**VPS4B – Vacuolar protein sorting-associated protein 4B, Bos taurus**

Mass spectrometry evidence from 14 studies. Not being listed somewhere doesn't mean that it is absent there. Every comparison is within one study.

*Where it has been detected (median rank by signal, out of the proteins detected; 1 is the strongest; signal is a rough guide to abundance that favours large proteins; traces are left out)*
blood serum: no. 190 of 400 (1 study)
arcuate nucleus: no. 820 of 4300 (1 study)
rumen epithelium: no. 700 of 3000 (1 study)
MDBK cells: no. 760 of 3100 (1 study)
MDBK cells (Bos taurus with Caprine alphaherpesvirus 1): no. 780 of 3100 (1 study)
milk somatic cells: no. 580 of 1500 (1 study)
granulosa cells: no. 1200 of 4100 (1 study)
testis: no. 1500 of 4400 (1 study)
kidney: no. 1700 of 5200 (1 study)
anterior pituitary: no. 1500 of 3800 (1 study)
blastocyst: no. 1400 of 2200 (2 studies, 1400 to 1500)
myoblasts: no. 3200 of 4800 (1 study)

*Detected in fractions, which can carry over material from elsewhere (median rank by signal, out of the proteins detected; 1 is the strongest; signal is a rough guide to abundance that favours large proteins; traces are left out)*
seminal plasma, extracellular vesicles: no. 410 of 1800 (1 study)
uterine fluid, extracellular vesicles: no. 580 of 2100 (1 study)